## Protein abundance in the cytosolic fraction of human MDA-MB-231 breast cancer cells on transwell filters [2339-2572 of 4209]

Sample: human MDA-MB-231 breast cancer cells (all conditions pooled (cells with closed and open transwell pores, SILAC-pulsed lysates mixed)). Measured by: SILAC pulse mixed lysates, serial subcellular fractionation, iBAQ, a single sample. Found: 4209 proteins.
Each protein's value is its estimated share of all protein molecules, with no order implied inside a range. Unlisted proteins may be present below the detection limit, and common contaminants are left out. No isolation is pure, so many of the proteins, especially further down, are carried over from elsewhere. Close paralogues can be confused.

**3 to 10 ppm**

| symbol | accession | name | annotated in |
| --- | --- | --- | --- |
| AAR2 | Q9Y312 | Protein AAR2 homolog |  |
| ABCD3 | P28288 | ATP-binding cassette sub-family D member 3 | peroxisome |
| ACADVL | P49748 | Very long-chain specific acyl-CoA dehydrogenase, mitochondrial | mitochondrion |
| ACBD7 | Q8N6N7 | Acyl-CoA-binding domain-containing protein 7 |  |
| ACOT13 | Q9NPJ3 | Acyl-coenzyme A thioesterase 13 | cytoplasm and cytosol |
| ACOT2 | P49753 | Acyl-coenzyme A thioesterase 2, mitochondrial | mitochondrion |
| ACOT9 | Q9Y305 | Acyl-coenzyme A thioesterase 9, mitochondrial | mitochondrion |
| AFG2A | Q8NB90 | ATPase family gene 2 protein homolog A | cytoplasm and mitochondrion |
| AGL | P35573 | Glycogen debranching enzyme | cytoplasm |
| AK4 | P27144 | Adenylate kinase 4, mitochondrial | mitochondrion |
| ALDH1B1 | P30837 | Aldehyde dehydrogenase X, mitochondrial | mitochondrion |
| ANLN | Q9NQW6 | Anillin | nucleus and cytoplasm |
| AP1S2 | P56377 | AP-1 complex subunit sigma-2 | Golgi and cytoplasmic vesicle membrane |
| APH1A | Q96BI3 | Gamma-secretase subunit APH-1A | endoplasmic reticulum and Golgi |
| ARAF | P10398 | Serine/threonine-protein kinase A-Raf |  |
| ARHGEF10 | O15013 | Rho guanine nucleotide exchange factor 10 |  |
| ARHGEF7 | Q14155 | Rho guanine nucleotide exchange factor 7 | cell junction and focal adhesion |
| ARIH1 | Q9Y4X5 | E3 ubiquitin-protein ligase ARIH1 | cytoplasm and nucleus |
| ARL2BP | Q9Y2Y0 | ADP-ribosylation factor-like protein 2-binding protein | cytoplasm and mitochondrion |
| ATG4B | Q9Y4P1 | Cysteine protease ATG4B | cytoplasm and cytosol |
| BAIAP2L1 | Q9UHR4 | BAR/IMD domain-containing adapter protein 2-like 1 | cytoplasm and cytoskeleton |
| BCAR1 | P56945 | Breast cancer anti-estrogen resistance protein 1 | cell junction and focal adhesion |
| BLOC1S5 | Q8TDH9 | Biogenesis of lysosome-related organelles complex 1 subunit 5 |  |
| BNIP1 | Q12981 | Vesicle transport protein SEC20 | endoplasmic reticulum and mitochondrion |
| C8orf33 | Q9H7E9 | UPF0488 protein C8orf33 |  |
| CBX5 | P45973 | Chromobox protein homolog 5 | nucleus and chromosome |
| CC2D1B | Q5T0F9 | Coiled-coil and C2 domain-containing protein 1B | nucleus |
| CCDC9B | Q6ZUT6 | Coiled-coil domain-containing protein 9B |  |
| CCNH | P51946 | Cyclin-H | nucleus |
| CDC16 | Q13042 | Cell division cycle protein 16 homolog | cytoplasm and cytoskeleton |
| CDC34 | P49427 | Ubiquitin-conjugating enzyme E2 R1 | cytoplasm and nucleus |
| CDK6 | Q00534 | Cyclin-dependent kinase 6 | cytoplasm and nucleus |
| CEP55 | Q53EZ4 | Centrosomal protein of 55 kDa | cytoplasm and cytoskeleton |
| CEP97 | Q8IW35 | Centrosomal protein of 97 kDa | cytoplasm and cytoskeleton |
| CERT1 | Q9Y5P4 | Ceramide transfer protein | cytoplasm and Golgi |
| CHMP1A | Q9HD42 | Charged multivesicular body protein 1a | cytoplasm and endosome membrane |
| CIAO2A | Q9H5X1 | Cytosolic iron-sulfur assembly component 2A | cytoplasm |
| CIP2A | Q8TCG1 | Protein CIP2A | cytoplasm and chromosome |
| CIRBP | Q14011 | Cold-inducible RNA-binding protein | nucleus and nucleoplasm |
| CLDND1 | D6RC11 | Claudin domain-containing protein 1 |  |
| CLPP | Q16740 | ATP-dependent Clp protease proteolytic subunit, mitochondrial | mitochondrion |
| CMTM7 | Q96FZ5 | CKLF-like MARVEL transmembrane domain-containing protein 7 | membrane |
| CNOT3 | O75175 | CCR4-NOT transcription complex subunit 3 | cytoplasm and nucleus |
| CNOT9 | Q92600 | CCR4-NOT transcription complex subunit 9 | nucleus and cytoplasm |
| COA6 | Q5JTJ3 | Cytochrome c oxidase assembly factor 6 homolog | mitochondrion |
| CRBN | Q96SW2 | Protein cereblon | cytoplasm and nucleus |
| CTTNBP2NL | Q9P2B4 | CTTNBP2 N-terminal-like protein | cell projection and lamellipodium |
| CYC1 | P08574 | Cytochrome c1, heme protein, mitochondrial | mitochondrion |
| DAPK3 | O43293 | Death-associated protein kinase 3 | nucleus and pml body |
| DBR1 | Q9UK59 | Lariat debranching enzyme | nucleus |
| DDI2 | Q5TDH0 | Protein DDI1 homolog 2 | cytoplasm and cytosol |
| DDX20 | Q9UHI6 | Probable ATP-dependent RNA helicase DDX20 | cytoplasm and nucleus |
| DENND10/DENND10P1 | Q8TCE6 | DENN domain-containing protein 10 | late endosome |
| DHX30 | Q7L2E3 | ATP-dependent RNA helicase DHX30 | cytoplasm and mitochondrion |
| DKC1 | O60832 | H/ACA ribonucleoprotein complex subunit DKC1 | nucleus and nucleolus |
| DLGAP5 | Q15398 | Disks large-associated protein 5 | nucleus and cytoplasm |
| DNAJC21 | Q5F1R6 | DnaJ homolog subfamily C member 21 | cytoplasm and nucleus |
| DST | Q03001 | Dystonin | cytoplasm and cytoskeleton |
| ECE1 | P42892 | Endothelin-converting enzyme 1 | cell membrane |
| ECE2 | O60344 | Endothelin-converting enzyme 2 |  |
| EDC3 | Q96F86 | Enhancer of mRNA-decapping protein 3 | cytoplasm and p-body |
| EFL1 | Q7Z2Z2 | Elongation factor-like GTPase 1 |  |
| ELP5 | Q8TE02 | Elongator complex protein 5 | nucleus and cytoplasm |
| ENAH | Q8N8S7 | Protein enabled homolog | cytoplasm and cytoskeleton |
| EPM2AIP1 | Q7L775 | EPM2A-interacting protein 1 | endoplasmic reticulum |
| ERAP1 | Q9NZ08 | Endoplasmic reticulum aminopeptidase 1 | endoplasmic reticulum |
| EXOSC1 | Q9Y3B2 | Exosome complex component CSL4 | nucleus and nucleolus |
| FAM32A | Q9Y421 | Protein FAM32A | nucleus |
| FBXO22 | Q8NEZ5 | F-box only protein 22 | cytoplasm and nucleus |
| FHIP2A | Q5W0V3 | FHF complex subunit HOOK interacting protein 2A |  |
| FMR1 | Q06787 | Fragile X messenger ribonucleoprotein 1 | cytoplasm and cytoplasmic ribonucleoprotein granule |
| FRG1 | Q14331 | Protein FRG1 | nucleus and cajal body |
| GAR1 | Q9NY12 | H/ACA ribonucleoprotein complex subunit 1 | nucleus and nucleolus |
| GATD3 | P0DPI2 | Glutamine amidotransferase-like class 1 domain-containing protein 3, mitochondrial | mitochondrion |
| GEMIN4 | P57678 | Gem-associated protein 4 | cytoplasm and nucleus |
| GID8 | Q9NWU2 | Glucose-induced degradation protein 8 homolog | cytoplasm and nucleus |
| GINS3 | Q9BRX5 | DNA replication complex GINS protein PSF3 | nucleus and chromosome |
| GNAO1 | P09471 | Guanine nucleotide-binding protein G(o) subunit alpha | cell membrane and membrane |
| GNL3 | Q9BVP2 | Guanine nucleotide-binding protein-like 3 | nucleus and nucleolus |
| GOLPH3L | Q9H4A5 | Golgi phosphoprotein 3-like | Golgi |
| GOPC | Q9HD26 | Golgi-associated PDZ and coiled-coil motif-containing protein | cytoplasm and Golgi |
| GSTCD | Q8NEC7 | Glutathione S-transferase C-terminal domain-containing protein | cytoplasm |
| GYS1 | P13807 | Glycogen [starch] synthase, muscle |  |
| HADHB | P55084 | Trifunctional enzyme subunit beta, mitochondrial | mitochondrion and endoplasmic reticulum |
| HECTD1 | Q9ULT8 | E3 ubiquitin-protein ligase HECTD1 |  |
| HGH1 | Q9BTY7 | Protein HGH1 homolog |  |
| HINT3 | Q9NQE9 | Adenosine 5'-monophosphoramidase HINT3 | cytoplasm and nucleus |
| HOOK3 | Q86VS8 | Protein Hook homolog 3 | cytoplasm and cytoskeleton |
| HSD17B4 | P51659 | Peroxisomal multifunctional enzyme type 2 | peroxisome |
| ITGA5 | P08648 | Integrin alpha-5 | cell membrane and cell junction |
| KCMF1 | Q9P0J7 | E3 ubiquitin-protein ligase KCMF1 | cytoplasm and late endosome |
| KIAA1143 | Q96AT1 | Uncharacterized protein KIAA1143 |  |
| KIAA1671 | Q9BY89 | Uncharacterized protein KIAA1671 |  |
| LARP4 | Q71RC2 | La-related protein 4 | cytoplasm and stress granule |
| LHPP | Q9H008 | Phospholysine phosphohistidine inorganic pyrophosphate phosphatase | cytoplasm and nucleus |
| LRBA | P50851 | Lipopolysaccharide-responsive and beige-like anchor protein | cell membrane and endoplasmic reticulum |
| LUZP1 | Q86V48 | Leucine zipper protein 1 | cytoplasm and cytoskeleton |
| M6PR | P20645 | Cation-dependent mannose-6-phosphate receptor | lysosome |
| MAP7D1 | Q3KQU3 | MAP7 domain-containing protein 1 | cytoplasm and cytoskeleton |
| MCRIP1 | C9JLW8 | Mapk-regulated corepressor-interacting protein 1 | nucleus and cytoplasm |
| MIX23 | Q4VC31 | Protein MIX23 |  |
| MSTO1 | Q9BUK6 | Protein misato homolog 1 | mitochondrion and cytoplasm |
| MYO18A | Q92614 | Unconventional myosin-XVIIIa | Golgi and cytoplasm |
| MYO1B | O43795 | Unconventional myosin-Ib |  |
| MYO1E | Q12965 | Unconventional myosin-Ie | cytoplasm and cytoskeleton |
| NAA30 | Q147X3 | N-alpha-acetyltransferase 30 | cytoplasm and nucleus |
| NADSYN1 | Q6IA69 | Glutamine-dependent NAD(+) synthetase |  |
| NAT1 | P18440 | Arylamine N-acetyltransferase 1 | cytoplasm |
| NCK1 | P16333 | SH2/SH3 adapter protein NCK1 | cytoplasm and endoplasmic reticulum |
| NCSTN | Q92542 | Nicastrin | membrane and cytoplasmic vesicle membrane |
| NDUFAF2 | Q8N183 | NADH dehydrogenase [ubiquinone] 1 alpha subcomplex assembly factor 2 | mitochondrion |
| NDUFB10 | O96000 | NADH dehydrogenase [ubiquinone] 1 beta subcomplex subunit 10 | mitochondrion |
| NECTIN2 | Q92692 | Nectin-2 | cell membrane |
| NEK7 | Q8TDX7 | Serine/threonine-protein kinase Nek7 | nucleus and cytoplasm |
| NEK9 | Q8TD19 | Serine/threonine-protein kinase Nek9 | cytoplasm and nucleus |
| NFKBIB | Q15653 | NF-kappa-B inhibitor beta | cytoplasm and nucleus |
| NGLY1 | Q96IV0 | Peptide-N(4)-(N-acetyl-beta-glucosaminyl)asparagine amidase | cytoplasm |
| NMI | Q13287 | N-myc-interactor | cytoplasm and nucleus |
| NOP16 | Q9Y3C1 | Nucleolar protein 16 | nucleus and nucleolus |
| NOP58 | Q9Y2X3 | Nucleolar protein 58 | nucleus and nucleolus |
| NPTN | Q9Y639 | Neuroplastin | cell membrane and postsynaptic density |
| NTPCR | Q9BSD7 | Cancer-related nucleoside-triphosphatase |  |
| NUDT9 | Q9BW91 | ADP-ribose pyrophosphatase, mitochondrial | mitochondrion |
| NUF2 | Q9BZD4 | Kinetochore protein Nuf2 | nucleus and chromosome |
| NUP155 | O75694 | Nuclear pore complex protein Nup155 | nucleus and nuclear pore complex |
| OCIAD2 | Q56VL3 | OCIA domain-containing protein 2 | endosome and mitochondrion |
| OGDH | Q02218 | 2-oxoglutarate dehydrogenase complex component E1 | mitochondrion and nucleus |
| ORMDL3 | Q8N138 | ORM1-like protein 3 | endoplasmic reticulum |
| OSBPL2 | Q9H1P3 | Oxysterol-binding protein-related protein 2 | cytoplasm and cytosol |
| PAK4 | O96013 | Serine/threonine-protein kinase PAK 4 | cytoplasm |
| PAPOLA | P51003 | Poly(A) polymerase alpha | cytoplasm and nucleus |
| PDLIM4 | P50479 | PDZ and LIM domain protein 4 | cytoplasm and cytoskeleton |
| PES1 | O00541 | Pescadillo homolog | nucleus and nucleolus |
| PIP4K2B | P78356 | Phosphatidylinositol 5-phosphate 4-kinase type-2 beta | endoplasmic reticulum and cell membrane |
| PIP4K2C | Q8TBX8 | Phosphatidylinositol 5-phosphate 4-kinase type-2 gamma | endoplasmic reticulum and cytoplasm |
| PKN2 | Q16513 | Serine/threonine-protein kinase N2 | cytoplasm and nucleus |
| PMPCB | O75439 | Mitochondrial-processing peptidase subunit beta | mitochondrion |
| POLR2B | P30876 | DNA-directed RNA polymerase II subunit RPB2 | nucleus |
| POP7 | O75817 | Ribonuclease P protein subunit p20 | nucleus and nucleolus |
| PPCDC | Q96CD2 | Phosphopantothenoylcysteine decarboxylase |  |
| PPP2R5A | Q15172 | Serine/threonine-protein phosphatase 2A 56 kDa regulatory subunit alpha isoform | cytoplasm and nucleus |
| PPP4R3A | Q6IN85 | Serine/threonine-protein phosphatase 4 regulatory subunit 3A | cytoplasm and cytoskeleton |
| PPWD1 | Q96BP3 | Peptidylprolyl isomerase domain and WD repeat-containing protein 1 | nucleus |
| PRCP | P42785 | Lysosomal Pro-X carboxypeptidase | lysosome |
| PRKAA1 | Q13131 | 5'-AMP-activated protein kinase catalytic subunit alpha-1 | cytoplasm and nucleus |
| PRPF4 | O43172 | U4/U6 small nuclear ribonucleoprotein Prp4 | nucleus |
| PRPF8 | Q6P2Q9 | Pre-mRNA-processing-splicing factor 8 | nucleus |
| PSME4 | Q14997 | Proteasome activator complex subunit 4 | cytoplasm and cytosol |
| Q6ZSR9 | Q6ZSR9 | Uncharacterized protein FLJ45252 |  |
| QRICH1 | Q2TAL8 | Transcriptional regulator QRICH1 | nucleus and cytoplasm |
| RAB22A | Q9UL26 | Ras-related protein Rab-22A | endosome membrane and cell membrane |
| RAB35 | Q15286 | Ras-related protein Rab-35 | cell membrane and membrane |
| RAB3GAP2 | Q9H2M9 | Rab3 GTPase-activating protein non-catalytic subunit | cytoplasm and endoplasmic reticulum |
| RAD50 | Q92878 | DNA repair protein RAD50 | nucleus and chromosome |
| RANBP9 | Q96S59 | Ran-binding protein 9 | cytoplasm and nucleus |
| RAP2B | P61225 | Ras-related protein Rap-2b | recycling endosome membrane |
| RAVER1 | Q8IY67 | Ribonucleoprotein PTB-binding 1 | nucleus and cytoplasm |
| RBM25 | P49756 | RNA-binding protein 25 | nucleus and cytoplasm |
| RDH11 | Q8TC12 | Retinol dehydrogenase 11 | endoplasmic reticulum |
| REEP5 | Q00765 | Receptor expression-enhancing protein 5 | endoplasmic reticulum and sarcoplasmic reticulum membrane |
| RFC4 | P35249 | Replication factor C subunit 4 | nucleus |
| RMDN1 | Q96DB5 | Regulator of microtubule dynamics protein 1 | cytoplasm and cytoskeleton |
| RNMT | O43148 | mRNA cap guanine-N(7) methyltransferase | nucleus |
| RRM2B | Q7LG56 | Ribonucleoside-diphosphate reductase subunit M2 B | cytoplasm and nucleus |
| RRP9 | O43818 | U3 small nucleolar RNA-interacting protein 2 | nucleus and nucleolus |
| RSL24D1 | Q9UHA3 | Probable ribosome biogenesis protein RLP24 | nucleus and nucleolus |
| RTF2 | Q9BY42 | Replication termination factor 2 | chromosome |
| SACM1L | Q9NTJ5 | Phosphatidylinositol-3-phosphatase SAC1 | endoplasmic reticulum and Golgi |
| SCLY | Q96I15 | Selenocysteine lyase | cytoplasm and cytosol |
| SCP2 | P22307 | Sterol carrier protein 2 | peroxisome and cytoplasm |
| SCYL1 | Q96KG9 | N-terminal kinase-like protein | cytoplasm and cytoskeleton |
| SEH1L | Q96EE3 | Nucleoporin SEH1 | chromosome and centromere |
| SETD7 | Q8WTS6 | Histone-lysine N-methyltransferase SETD7 | nucleus and chromosome |
| SGTB | Q96EQ0 | Small glutamine-rich tetratricopeptide repeat-containing protein beta |  |
| SLC30A9 | Q6PML9 | Proton-coupled zinc antiporter SLC30A9, mitochondrial | mitochondrion and nucleus |
| SMAP1 | Q8IYB5 | Stromal membrane-associated protein 1 | cell membrane |
| SMN1 | Q16637 | Survival motor neuron protein | nucleus and gem |
| SMYD2 | Q9NRG4 | N-lysine methyltransferase SMYD2 | cytoplasm and cytosol |
| SNX17 | Q15036 | Sorting nexin-17 | cytoplasm and early endosome |
| SORBS3 | O60504 | Vinexin | cell junction and cytoplasm |
| SPTLC1 | O15269 | Serine palmitoyltransferase 1 | endoplasmic reticulum |
| STAMBPL1 | Q96FJ0 | AMSH-like protease |  |
| STAT5B | P51692 | Signal transducer and activator of transcription 5B | cytoplasm and nucleus |
| STT3A | P46977 | Dolichyl-diphosphooligosaccharide--protein glycosyltransferase subunit STT3A | endoplasmic reticulum |
| STX12 | Q86Y82 | Syntaxin-12 | endosome membrane and Golgi |
| STX5 | Q13190 | Syntaxin-5 | endoplasmic reticulum and Golgi |
| SUPT5H | O00267 | Transcription elongation factor SPT5 | nucleus |
| TAB1 | Q15750 | TGF-beta-activated kinase 1 and MAP3K7-binding protein 1 | cytoplasm and cytosol |
| TACO1 | Q9BSH4 | Translational activator of cytochrome c oxidase 1 | mitochondrion |
| TAF10 | Q12962 | Transcription initiation factor TFIID subunit 10 | nucleus |
| TAOK3 | Q9H2K8 | Serine/threonine-protein kinase TAO3 | cytoplasm and cell membrane |
| TAPBP | O15533 | Tapasin | endoplasmic reticulum |
| TATDN1 | Q6P1N9 | Deoxyribonuclease TATDN1 | nucleus |
| TBC1D15 | Q8TC07 | TBC1 domain family member 15 | cytoplasm |
| TBPL1 | P62380 | TATA box-binding protein-like 1 | cytoplasm and nucleus |
| TDP2 | O95551 | Tyrosyl-DNA phosphodiesterase 2 | nucleus and pml body |
| TEX264 | Q9Y6I9 | Testis-expressed protein 264 | endoplasmic reticulum and cytoplasmic vesicle |
| TLK2 | Q86UE8 | Serine/threonine-protein kinase tousled-like 2 | nucleus and nucleoplasm |
| TMED8 | Q6PL24 | Protein TMED8 |  |
| TMEM179B | Q7Z7N9 | Transmembrane protein 179B | membrane |
| TMEM256 | Q8N2U0 | Transmembrane protein 256 | membrane |
| TNFAIP2 | Q03169 | Tumor necrosis factor alpha-induced protein 2 |  |
| TNFAIP8 | O95379 | Tumor necrosis factor alpha-induced protein 8 | cytoplasm |
| TOM1L2 | Q6ZVM7 | TOM1-like protein 2 |  |
| TRAF1 | Q13077 | TNF receptor-associated factor 1 |  |
| TRAPPC1 | Q9Y5R8 | Trafficking protein particle complex subunit 1 | Golgi and endoplasmic reticulum |
| TRMT6 | Q9UJA5 | tRNA (adenine(58)-N(1))-methyltransferase non-catalytic subunit TRM6 | nucleus |
| TUBGCP2 | Q9BSJ2 | Gamma-tubulin complex component 2 | cytoplasm and cytoskeleton |
| TUBGCP3 | Q96CW5 | Gamma-tubulin complex component 3 | cytoplasm and cytoskeleton |
| UBA5 | Q9GZZ9 | Ubiquitin-like modifier-activating enzyme 5 | cytoplasm and nucleus |
| UBASH3B | Q8TF42 | Ubiquitin-associated and SH3 domain-containing protein B | cytoplasm and nucleus |
| UBE2L6 | O14933 | Ubiquitin/ISG15-conjugating enzyme E2 L6 |  |
| UBL7 | Q96S82 | Ubiquitin-like protein 7 |  |
| UBR2 | Q8IWV8 | E3 ubiquitin-protein ligase UBR2 | nucleus and chromosome |
| UBR7 | Q8N806 | Putative E3 ubiquitin-protein ligase UBR7 |  |
| UQCC2 | Q9BRT2 | Ubiquinol-cytochrome c reductase complex assembly factor 2 | mitochondrion |
| UQCRC2 | P22695 | Cytochrome b-c1 complex subunit 2, mitochondrial | mitochondrion |
| USP39 | Q53GS9 | Ubiquitin carboxyl-terminal hydrolase 39 | nucleus |
| USP7 | Q93009 | Ubiquitin carboxyl-terminal hydrolase 7 | nucleus and cytoplasm |
| VDAC3 | Q9Y277 | Non-selective voltage-gated ion channel VDAC3 | mitochondrion and membrane |
| VPS36 | Q86VN1 | Vacuolar protein-sorting-associated protein 36 | cytoplasm and endosome |
| VRK1 | Q99986 | Serine/threonine-protein kinase VRK1 | nucleus and cytoplasm |
| VTI1A | Q96AJ9 | Vesicle transport through interaction with t-SNAREs homolog 1A | cytoplasmic vesicle and Golgi |
| WASH3P/WASH2P/WASHC1/… | C4AMC7 | Putative WAS protein family homolog 3 | early endosome and early endosome membrane |
| WASHC2A | Q641Q2 | WASH complex subunit 2A | early endosome membrane and cell membrane |
| WDR12 | Q9GZL7 | Ribosome biogenesis protein WDR12 | nucleus and nucleolus |
| WDR62 | O43379 | WD repeat-containing protein 62 | nucleus and cytoplasm |
| XRN2 | Q9H0D6 | 5'-3' exoribonuclease 2 | nucleus and nucleolus |
| YIF1A | O95070 | Protein YIF1A | endoplasmic reticulum and Golgi |
| YRDC | Q86U90 | Threonylcarbamoyl-AMP synthase | cytoplasm and mitochondrion |
| ZFAND6 | Q6FIF0 | AN1-type zinc finger protein 6 | cytoplasm |
| ZFYVE19 | Q96K21 | Abscission/NoCut checkpoint regulator | cytoplasm and cytoskeleton |
| ZNF511 | Q8NB15 | Zinc finger protein 511 | nucleus |
| ZNF706 | Q9Y5V0 | Zinc finger protein 706 | cytoplasm and nucleus |